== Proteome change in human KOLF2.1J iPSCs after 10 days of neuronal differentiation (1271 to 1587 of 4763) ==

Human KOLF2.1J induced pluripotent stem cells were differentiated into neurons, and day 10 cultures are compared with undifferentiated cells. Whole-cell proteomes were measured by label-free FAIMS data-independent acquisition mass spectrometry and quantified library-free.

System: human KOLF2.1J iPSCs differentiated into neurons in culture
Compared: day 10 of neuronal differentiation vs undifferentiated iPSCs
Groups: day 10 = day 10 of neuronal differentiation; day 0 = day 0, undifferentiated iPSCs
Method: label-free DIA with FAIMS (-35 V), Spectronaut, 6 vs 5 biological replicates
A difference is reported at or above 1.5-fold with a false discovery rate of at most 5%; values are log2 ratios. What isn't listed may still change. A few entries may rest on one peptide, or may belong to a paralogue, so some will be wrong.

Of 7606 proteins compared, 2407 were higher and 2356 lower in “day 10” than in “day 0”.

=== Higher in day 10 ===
Sorting nexin-19 (SNX19): +2.6; FERM domain-containing protein 4A (FRMD4A): +2.6; Tubulin beta-1 chain (TUBB1): +2.6; BDNF/NT-3 growth factors receptor (NTRK2): +2.6; Dihydropyrimidinase-related protein 2 (DPYSL2): +2.6; Regulator of G-protein signaling 12 (RGS12): +2.6; Serine/threonine-protein kinase MARK1 (MARK1): +2.6; UAP56-interacting factor (FYTTD1): +2.6; Cathepsin B (CTSB): +2.6; Lysosomal alpha-glucosidase (GAA): +2.6; ATP-dependent (S)-NAD(P)H-hydrate dehydratase (NAXD): +2.6; Ubiquitin carboxyl-terminal hydrolase 35 (USP35): +2.6; Myotubularin-related protein 5 (SBF1): +2.6; Neurosecretory protein VGF (VGF): +2.6; Glycine amidinotransferase, mitochondrial (GATM): +2.6; Fructosamine-3-kinase (FN3K): +2.6; Mechanosensitive cation channel TMEM63B (TMEM63B): +2.6; Neuronal vesicle trafficking-associated protein 1 (NSG1): +2.6; Neuroligin-2 (NLGN2): +2.6; ELMO domain-containing protein 2 (ELMOD2): +2.6; Frizzled-3 (FZD3): +2.6; Transmembrane protein 143 (TMEM143): +2.6; Protein phosphatase 1L (PPM1L): +2.6; Oxysterol-binding protein-related protein 5 (OSBPL5): +2.6; Kinesin-like protein KIF18B (KIF18B): +2.6; E3 ubiquitin-protein ligase synoviolin (SYVN1): +2.6; Huntingtin-interacting protein 1-related protein (HIP1R): +2.6; RNA-binding protein Nova-2 (NOVA2): +2.6.
Ribokinase (RBKS): +2.6; CYFIP-related Rac1 interactor A (CYRIA): +2.6; CBP80/20-dependent translation initiation factor (CTIF): +2.5; Leucine-rich repeat-containing protein 57 (LRRC57): +2.5; Microtubule associated protein RP/EB family member 2 (MAPRE2): +2.5; F-box/LRR-repeat protein 20 (FBXL20): +2.5; [F-actin]-monooxygenase MICAL1 (MICAL1): +2.5; Amphiphysin (AMPH): +2.5; Serine racemase (SRR): +2.5; Saccharopine dehydrogenase-like oxidoreductase (SCCPDH): +2.5; Guanine nucleotide-binding protein G(I)/G(S)/G(O) subunit gamma-3 (GNG3): +2.5; Kinesin-like protein KIF26A (KIF26A): +2.5; DmX-like protein 2 (DMXL2): +2.5; Intraflagellar transport protein 140 homolog (IFT140): +2.5; Secretogranin-2 (SCG2): +2.5; Bone morphogenetic protein receptor type-2 (BMPR2): +2.5; EPM2A-interacting protein 1 (EPM2AIP1): +2.5; Adenosine 5'-monophosphoramidase HINT1 (HINT1): +2.5; E3 ubiquitin-protein ligase PDZRN3 (PDZRN3): +2.5; Glucose-fructose oxidoreductase domain-containing protein 2 (GFOD2): +2.5; Trimethyllysine dioxygenase, mitochondrial (TMLHE): +2.5; NADH-cytochrome b5 reductase 2 (CYB5R2): +2.5; Cytoplasmic FMR1-interacting protein 2 (CYFIP2): +2.5; Calsyntenin-1 (CLSTN1): +2.5; NF-kappa-B inhibitor-interacting Ras-like protein 1 (NKIRAS1): +2.5; Protein kinase C gamma type (PRKCG): +2.5; Protein deacetylase HDAC6 (HDAC6): +2.5; Phostensin (PPP1R18): +2.5.
Beta-1-syntrophin (SNTB1): +2.5; Telomeric repeat-binding factor 2-interacting protein 1 (TERF2IP): +2.5; Seizure 6-like protein 2 (SEZ6L2): +2.5; Heterogeneous nuclear ribonucleoprotein A0 (HNRNPA0): +2.5; Trafficking protein particle complex subunit 14 (TRAPPC14): +2.5; Formin-2 (FMN2): +2.5; Rap1 GTPase-GDP dissociation stimulator 1 (RAP1GDS1): +2.5; Rab GTPase-binding effector protein 1 (RABEP1): +2.5; Transmembrane protein 120B (TMEM120B): +2.5; Kinesin light chain (KLC1): +2.5; LETM1 domain-containing protein 1 (LETMD1): +2.4; Isocitrate dehydrogenase [NADP], mitochondrial (IDH2): +2.4; MAP kinase-activating death domain protein (MADD): +2.4; Centrosomal protein of 170 kDa (CEP170): +2.4; Caytaxin (ATCAY): +2.4; Protein FAM241B (FAM241B): +2.4; ATP-binding cassette sub-family C member 11 (ABCC11): +2.4; SANT and BTB domain regulator of class switch recombination (SANBR): +2.4; cGMP-dependent 3',5'-cyclic phosphodiesterase (PDE2A): +2.4; Arpin (ARPIN): +2.4; Ran-binding protein 6 (RANBP6): +2.4; Delta(14)-sterol reductase TM7SF2 (TM7SF2): +2.4; Dual specificity protein phosphatase 3 (DUSP3): +2.4; Partitioning defective 6 homolog alpha (PARD6A): +2.4; Cyclin-dependent kinase 5 (CDK5): +2.4; Protocadherin Fat 3 (FAT3): +2.4; L-xylulose reductase (DCXR): +2.4; Sorting nexin-4 (SNX4): +2.4.
Tubulin beta-8 chain (TUBB8): +2.4; Neuropilin-1 (NRP1): +2.4; Arf-GAP with SH3 domain, ANK repeat and PH domain-containing protein 2 (ASAP2): +2.4; Echinoderm microtubule-associated protein-like 2 (EML2): +2.4; PRA1 family protein 3 (ARL6IP5): +2.4; EH domain-containing protein 2 (EHD2): +2.4; Cytohesin-1 (CYTH1): +2.4; Transmembrane anterior posterior transformation protein 1 homolog (TAPT1): +2.4; Protocadherin beta-16 (PCDHB16): +2.4; Short-chain specific acyl-CoA dehydrogenase, mitochondrial (ACADS): +2.4; Probable E3 ubiquitin-protein ligase DTX3 (DTX3): +2.4; Methyl-CpG-binding protein 2 (MECP2): +2.4; ATP synthase F(1) complex subunit beta, mitochondrial (ATP5F1B): +2.4; Glutamate receptor-interacting protein 1 (GRIP1): +2.4; Neurocalcin-delta (NCALD): +2.4; Glutamate receptor 4 (GRIA4): +2.4; Peripheral plasma membrane protein CASK (CASK): +2.4; 3-oxoacyl-[acyl-carrier-protein] synthase, mitochondrial (OXSM): +2.4; Dystonin (DST): +2.4; Cadherin-2 (CDH2): +2.4; Protein shisa-2 homolog (SHISA2): +2.4; Tubulin beta-3 chain (TUBB3): +2.4; Choline transporter-like protein 3 (SLC44A3): +2.4; Phosphatidate cytidylyltransferase 2 (CDS2): +2.4; Phosphatidylinositol 4,5-bisphosphate 3-kinase catalytic subunit alpha isoform (PIK3CA): +2.4; Ras-related protein Rab-9B (RAB9B): +2.4; Kelch-like protein 42 (KLHL42): +2.4; Serine/threonine-protein kinase BRSK2 (BRSK2): +2.4.
Phosphatidylinositol-3,5-bisphosphate 3-phosphatase MTMR3 (MTMR3): +2.4; Ubiquitin carboxyl-terminal hydrolase 31 (USP31): +2.4; UPF0598 protein C8orf82 (C8orf82): +2.4; Guanylate kinase (GUK1): +2.4; N(G),N(G)-dimethylarginine dimethylaminohydrolase 1 (DDAH1): +2.4; Neuroplastin (NPTN): +2.4; Phosphatidylinositol-3-phosphate phosphatase MTMR7 (MTMR7): +2.4; Ras-related protein Rab-4B (RAB4B): +2.3; Protein 4.1 (EPB41): +2.3; Isoamyl acetate-hydrolyzing esterase 1 homolog (IAH1): +2.3; Mitochondrial adenyl nucleotide antiporter SLC25A24 (SLC25A24): +2.3; Conserved oligomeric Golgi complex subunit 7 (COG7): +2.3; Ubiquitin carboxyl-terminal hydrolase CYLD (CYLD): +2.3; Katanin p60 ATPase-containing subunit A-like 1 (KATNAL1): +2.3; Synaptic vesicle glycoprotein 2A (SV2A): +2.3; Tetratricopeptide repeat protein 9B (TTC9B): +2.3; NADH dehydrogenase [ubiquinone] 1 alpha subcomplex subunit 5 (NDUFA5): +2.3; Palmitoyltransferase ZDHHC6 (ZDHHC6): +2.3; Arf-GAP with GTPase, ANK repeat and PH domain-containing protein 2 (AGAP2): +2.3; Tumor necrosis factor receptor superfamily member 16 (NGFR): +2.3; Prenylcysteine oxidase 1-like (PCYOX1L): +2.3; Vesicle-fusing ATPase (NSF): +2.3; G-protein-signaling modulator 1 (GPSM1): +2.3; Protein FAM171A1 (FAM171A1): +2.3; Phosphatidylinositol 3,4,5-trisphosphate 3-phosphatase and dual-specificity protein phosphatase PTEN (PTEN): +2.3; Protein FAM171A2 (FAM171A2): +2.3; Coronin-1C (CORO1C): +2.3; WD repeat domain phosphoinositide-interacting protein 1 (WIPI1): +2.3.
Guanine nucleotide-binding protein G(i) subunit alpha-1 (GNAI1): +2.3; Acylphosphatase-1 (ACYP1): +2.3; Alpha-soluble NSF attachment protein (NAPA): +2.3; WW domain binding protein 2 (WBP2): +2.3; Protein FAM161A (FAM161A): +2.3; Zinc finger CCCH domain-containing protein 6 (ZC3H6): +2.3; Glutaredoxin-1 (GLRX): +2.3; Nucleosome assembly protein 1-like 5 (NAP1L5): +2.3; Unconventional myosin-XVIIIa (MYO18A): +2.3; Immunoglobulin superfamily DCC subclass member 3 (IGDCC3): +2.3; E3 ubiquitin-protein ligase RNF170 (RNF170): +2.3; Suppression of tumorigenicity 7 (ST7): +2.3; Inositol hexakisphosphate and diphosphoinositol-pentakisphosphate kinase 1 (PPIP5K1): +2.3; Mitochondrial dicarboxylate carrier (B4DLN1): +2.3; Band 4.1-like protein 4A (EPB41L4A): +2.3; Beta-centractin (ACTR1B): +2.3; Leucine-rich repeat LGI family member 2 (LGI2): +2.3; Dynactin subunit 4 (DCTN4): +2.3; Calcium/calmodulin-dependent protein kinase kinase 2 (CAMKK2): +2.3.

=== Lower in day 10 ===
Histone-lysine N-methyltransferase, H3 lysine-36 specific (NSD1): -2.1; Ribonuclease H2 subunit A (RNASEH2A): -2.1; Oxysterol-binding protein-related protein 10 (OSBPL10): -2.1; Non-structural maintenance of chromosomes element 3 homolog (NSMCE3): -2.1; U3 small nucleolar RNA-associated protein 6 homolog (UTP6): -2.1; Nuclear valosin-containing protein-like (NVL): -2.1; Cytoplasmic dynein 2 intermediate chain 2 (DYNC2I2): -2.1; Insulin-degrading enzyme (IDE): -2.1; Nucleoplasmin-3 (NPM3): -2.1; HEAT repeat-containing protein 1 (HEATR1): -2.1; Gamma-taxilin (TXLNG): -2.1.
Myc-associated zinc finger protein (MAZ): -2.1; ORM1-like protein 2 (ORMDL2/ORMDL1): -2.1; Rap1 GTPase-activating protein 1 (RAP1GAP): -2.1; Peptidyl-prolyl cis-trans isomerase E (PPIE): -2.1; Glutamate-rich protein 1 (ERICH1): -2.1; WD repeat-containing protein 74 (WDR74): -2.1; Pescadillo homolog (PES1): -2.1; Legumain (LGMN): -2.1; DNA-directed RNA polymerase III subunit RPC3 (POLR3C): -2.1; Coiled-coil domain-containing protein R3HCC1L (R3HCC1L): -2.1; NEDD4-binding protein 2 (N4BP2): -2.1.
28S rRNA (cytosine(4447)-C(5))-methyltransferase (NOP2): -2.1; Putative postmeiotic segregation increased 2-like protein 11 (PMS2P11): -2.1; Putative RNA polymerase II subunit B1 CTD phosphatase RPAP2 (RPAP2): -2.1; Replication factor C subunit 4 (RFC4): -2.1; DNA topoisomerase 3-alpha (TOP3A): -2.1; Glutamate--cysteine ligase regulatory subunit (GCLM): -2.1; Zinc finger protein 511 (ZNF511): -2.1; DNA topoisomerase 2-binding protein 1 (TOPBP1): -2.1; DNA transposase THAP9 (THAP9): -2.1; Dipeptidyl peptidase 1 (CTSC): -2.1; G-patch domain and KOW motifs-containing protein (GPKOW): -2.1.
Chromobox protein homolog 2 (CBX2): -2.1; Nucleolar protein 14 (NOP14): -2.1; Zinc finger protein 347 (ZNF347): -2.1; tRNA pseudouridine(38/39) synthase (PUS3): -2.1; Kunitz-type protease inhibitor 2 (SPINT2): -2.1; U3 small nucleolar RNA-associated protein 18 homolog (UTP18): -2.1; Radical S-adenosyl methionine domain-containing protein 1, mitochondrial (RSAD1): -2.1; Probable ATP-dependent RNA helicase DDX10 (DDX10): -2.1; Zinc finger protein 195 (ZNF195): -2.1; Fatty acyl-CoA reductase 1 (FAR1): -2.1; Protein O-glucosyltransferase 3 (POGLUT3): -2.1.
Cell adhesion molecule-related/down-regulated by oncogenes (CDON): -2.1; Cyclin-dependent kinase 7 (CDK7): -2.0; Zinc finger C4H2 domain-containing protein (ZC4H2): -2.0; Myb-binding protein 1A (MYBBP1A): -2.0; Histone acetyltransferase p300 (EP300): -2.0; Beta/gamma crystallin domain-containing protein 1 (CRYBG1): -2.0; Probable ATP-dependent RNA helicase DDX20 (DDX20): -2.0; Carboxy-terminal domain RNA polymerase II polypeptide A small phosphatase 2 (CTDSP2): -2.0; MIT domain-containing protein 1 (MITD1): -2.0; Microsomal glutathione S-transferase 1 (MGST1): -2.0; ATP-binding cassette sub-family C member 4 (ABCC4): -2.0.
Calpastatin (CAST): -2.0; Pleckstrin homology domain-containing family F member 1 (PLEKHF1): -2.0; Krueppel-like factor 7 (KLF7): -2.0; ATP-dependent 6-phosphofructokinase, platelet type (PFKP): -2.0; Cystathionine beta-synthase (CBS): -2.0; CDK-activating kinase assembly factor MAT1 (MNAT1): -2.0; Protein SCAF11 (SCAF11): -2.0; REST corepressor 1 (RCOR1): -2.0; Ubiquitin-associated protein 2 (UBAP2): -2.0; Protein FAM83F (FAM83F): -2.0; Kinetochore-associated protein DSN1 homolog (DSN1): -2.0.
Replication factor C subunit 2 (RFC2): -2.0; Small ribosomal subunit protein uS13 (RPS18): -2.0; Mitochondrial import receptor subunit TOM34 (TOMM34): -2.0; Protein unc-45 homolog B (UNC45B): -2.0; Caspase-2 (CASP2): -2.0; Syntaxin-binding protein 4 (STXBP4): -2.0; Ribosome production factor 1 (RPF1): -2.0; Cytoskeleton-associated protein 2 (CKAP2): -2.0; Notchless protein homolog 1 (NLE1): -2.0; Multifunctional protein CAD (CAD): -2.0; Heat shock 70 kDa protein 14 (HSPA14): -2.0.
Large ribosomal subunit protein P1 (RPLP1): -2.0; Transcription initiation factor TFIID subunit 6 (TAF6): -2.0; Neuroguidin (NGDN): -2.0; Ribosome production factor 2 homolog (RPF2): -2.0; Inhibitor of growth protein 5 (ING5/ING4): -2.0; Erythroid differentiation-related factor 1 (EDRF1): -2.0; General transcription factor IIH subunit 2 (GTF2H2/GTF2H2C): -2.0; DNA-directed RNA polymerase I subunit RPA34 (POLR1G): -2.0; Zinc finger C3H1 domain-containing protein (ZFC3H1): -2.0; AP-3 complex subunit sigma-2 (AP3S2): -2.0; LIM domain-containing protein 1 (LIMD1): -2.0.
Nucleolar GTP-binding protein 2 (GNL2): -2.0; Helicase MOV-10 (MOV10): -2.0; Target of EGR1 protein 1 (TOE1): -2.0; RRP12-like protein (RRP12): -2.0; WD repeat-containing protein 36 (WDR36): -2.0; Ankyrin repeat and SOCS box protein 3 (ASB3): -2.0; NEDD4-binding protein 3 (N4BP3): -2.0; Cytoplasmic 60S subunit biogenesis factor ZNF622 (ZNF622): -2.0; U3 small nucleolar RNA-associated protein 15 homolog (UTP15): -2.0; Adenylate kinase 4, mitochondrial (AK4): -2.0; Ribosomal RNA small subunit methyltransferase NEP1 (EMG1): -2.0.
ATP-dependent RNA helicase DDX54 (DDX54): -2.0; Probable ATP-dependent RNA helicase DDX27 (DDX27): -2.0; Integral membrane protein 2C (ITM2C): -1.9; DIS3-like exonuclease 1 (DIS3L): -1.9; Structural maintenance of chromosomes protein 2 (SMC2): -1.9; LIM domain transcription factor LMO4 (LMO4): -1.9; RNA 3'-terminal phosphate cyclase-like protein (RCL1): -1.9; MKI67 FHA domain-interacting nucleolar phosphoprotein (NIFK): -1.9; Neurobeachin-like protein 2 (NBEAL2): -1.9; Mortality factor 4-like protein 1 (MORF4L1): -1.9; 5-oxoprolinase (OPLAH): -1.9.
Paraneoplastic antigen Ma3 (PNMA3): -1.9; Protein NYNRIN (NYNRIN): -1.9; E3 ubiquitin-protein ligase UBR5 (UBR5): -1.9; Poly(A) RNA polymerase GLD2 (TENT2): -1.9; TBC1 domain family member 4 (TBC1D4): -1.9; Large ribosomal subunit protein uL10 (RPLP0): -1.9; Torsin-1A-interacting protein 2 (TOR1AIP2): -1.9; Pleckstrin homology-like domain family B member 2 (PHLDB2): -1.9; NHS-like protein 3 (NHSL3): -1.9; RING1 and YY1-binding protein (RYBP): -1.9; DNA-binding protein RFX7 (RFX7): -1.9.
Equilibrative nucleoside transporter 1 (SLC29A1): -1.9; 1-acyl-sn-glycerol-3-phosphate acyltransferase epsilon (AGPAT5): -1.9; Integrator complex assembly factor BRAT1 (BRAT1): -1.9; SRSF protein kinase 1 (SRPK1): -1.9; Galectin-3-binding protein (LGALS3BP): -1.9; DnaJ homolog subfamily C member 9 (DNAJC9): -1.9; PH domain leucine-rich repeat-containing protein phosphatase 1 (PHLPP1): -1.9; SWI/SNF complex subunit SMARCC1 (SMARCC1): -1.9; Probable E3 ubiquitin-protein ligase IRF2BPL (IRF2BPL): -1.9; Lipopolysaccharide-responsive and beige-like anchor protein (LRBA): -1.9; RNA-binding protein 27 (RBM27): -1.9.
Cysteine protease ATG4C (ATG4C): -1.9; ATP-dependent RNA helicase DHX33 (DHX33): -1.9; Survival motor neuron protein (SMN1): -1.9; Nucleolar protein 10 (NOL10): -1.9; Bifunctional phosphoribosylaminoimidazole carboxylase/phosphoribosylaminoimidazole succinocarboxamide synthetase (PAICS): -1.9; Mitochondrial fission process protein 1 (MTFP1): -1.9; Mitochondrial genome maintenance exonuclease 1 (MGME1): -1.9; Protein Niban 2 (NIBAN2): -1.9; Nuclear transcription factor Y subunit beta (NFYB): -1.9; Aprataxin and PNK-like factor (APLF): -1.9; DNA-directed RNA polymerase III subunit RPC4 (POLR3D): -1.9.
Protein disulfide isomerase CRELD2 (CRELD2): -1.9; Glutamate-rich WD repeat-containing protein 1 (GRWD1): -1.9; Receptor-type tyrosine-protein phosphatase epsilon (PTPRE): -1.9; Pre-mRNA-splicing factor CWC22 homolog (CWC22): -1.9; General transcription factor IIE subunit 1 (GTF2E1): -1.9; Large ribosomal subunit protein uL4 (RPL4): -1.9; Protein phosphatase 1 regulatory subunit 35 (PPP1R35): -1.9; Death domain-associated protein 6 (DAXX): -1.9; Transmembrane and coiled-coil domain-containing protein 6 (TMCO6): -1.9; Transcription elongation factor A protein-like 4 (TCEAL4): -1.9; Cleavage and polyadenylation specificity factor subunit 3 (CPSF3): -1.9.
Importin-11 (IPO11): -1.9; Large ribosomal subunit protein eL18 (RPL18): -1.9; Muskelin (MKLN1): -1.9; Ribosome biogenesis protein BMS1 homolog (BMS1): -1.9.